Rcc2 (Protein RCC2) in Rattus norvegicus [F1LVV4]

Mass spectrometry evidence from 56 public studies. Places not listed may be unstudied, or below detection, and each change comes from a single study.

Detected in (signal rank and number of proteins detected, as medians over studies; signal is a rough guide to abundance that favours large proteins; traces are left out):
heart primordium | rank 130 of 7200 (1 study)
thymus | rank 120 of 3800 (1 study)
oligodendrocyte precursor cells | rank 150 of 3400 (1 study)
primitive heart tube | rank 330 of 7100 (1 study)
astrocytes | rank 300 of 3700 (1 study)
NR8383 cells | rank 870 of 6000 (1 study)
INS-1 cells | rank 850 of 5000 (1 study)
R28 cells | rank 790 of 4200 (1 study)
ovary | rank 610 of 2400 (1 study)
RCS cells | rank 760 of 3400 (1 study)
INS-1E cells | rank 1100 of 6300 (2 studies, 970 to 1200)
testis | rank 920 of 4400 (2 studies, 770 to 1100)
lung | rank 1200 of 7600 (2 studies, 1000 to 1400)
PC12 cells | rank 870 of 3700 (2 studies, 260 to 1500)
cultured neuronal cells | rank 1200 of 6300 (1 study)
kidney | rank 1500 of 7300 (3 studies, 1400 to 2100)
biotube graft | rank 720 of 1600 (1 study)
cardiomyocyte-neuron co-culture | rank 980 of 2500 (1 study)
bone marrow mesenchymal stromal cells | rank 2000 of 7300 (1 study)
submandibular gland | rank 1600 of 4700 (1 study)
skeletal muscle | rank 1400 of 3400 (1 study)
nucleus accumbens | rank 1900 of 5900 (2 studies, 1500 to 2300)
cardiomyocytes | rank 1700 of 4200 (2 studies, 1600 to 1800)
glomerulus | rank 2200 of 6200 (1 study)
colon | rank 1200 of 1800 (1 study)
cardiac fibroblasts | rank 1500 of 2800 (1 study)
brain | rank 2100 of 5400 (2 studies, 1900 to 2300)
neurointermediate lobe of pituitary | rank 2500 of 7400 (2 studies, 1700 to 3300)
spermatids | rank 1900 of 4200 (1 study)
spinal cord | rank 2400 of 6700 (2 studies, 1400 to 3500)
spermatocytes | rank 2000 of 4300 (1 study)
kidney tubules | rank 2400 of 5900 (1 study)
prostate | rank 2000 of 3900 (1 study)
atrial cardiomyocytes | rank 2200 of 4400 (1 study)
medial prefrontal cortex | rank 2200 of 4500 (1 study)
frontal cortex | rank 2700 of 6700 (1 study)
liver | rank 2200 of 4100 (4 studies, 1800 to 3200)
Sertoli cells | rank 2300 of 4400 (1 study)
cerebellum molecular layer | rank 2500 of 5100 (1 study)
hippocampus | rank 2900 of 6800 (4 studies, 2100 to 3500)
cortical neurons | rank 2500 of 4700 (1 study)
left atrium | rank 3000 of 5600 (1 study)
right atrium | rank 3100 of 5700 (1 study)
heart left ventricle | rank 2500 of 3600 (2 studies, 2200 to 2700)
trigeminal ganglion | rank 2900 of 4800 (1 study)
medial amygdala | rank 2800 of 4500 (1 study)
heart | rank 3200 of 5400 (4 studies, 1900 to 3800)
left ventricle | rank 3300 of 5400 (1 study)
right ventricle | rank 3500 of 5300 (1 study)
cerebellar white matter | rank 3400 of 4900 (1 study)

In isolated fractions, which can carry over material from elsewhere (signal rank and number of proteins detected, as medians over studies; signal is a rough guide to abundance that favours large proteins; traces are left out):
INS-1E cells, membranes | rank 1000 of 9300 (1 study)
INS-1E cells, cytoplasm | rank 1100 of 6800 (1 study)

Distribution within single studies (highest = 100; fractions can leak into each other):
fractions of INS-1E cells: cytoplasm 100, membranes 86, whole 64, nucleus 17

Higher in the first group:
3 days of differentiation vs undifferentiated myoblasts — membrane-enriched fraction of rat L6 myoblast cell line differentiated into myotubes — 1.8× (n=3)
7-day myotubes vs undifferentiated myoblasts — membrane-enriched fraction of rat L6 myoblast cell line differentiated into myotubes — 1.8× (n=3)

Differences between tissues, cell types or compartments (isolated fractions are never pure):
defect callus with scaffold vs contralateral bone, non-diabetic rats, 21 days — femoral bone tissue of rats — 1.4× lower (n=4)
defect callus with scaffold vs contralateral bone, diabetic rats, 21 days — femoral bone tissue of rats — 1.6× lower (n=4)
nucleus vs total lysate — Rattus norvegicus INS-1E cells — 4× lower (n=3)
testis vs kidney — Rattus norvegicus — 2× higher (n=4)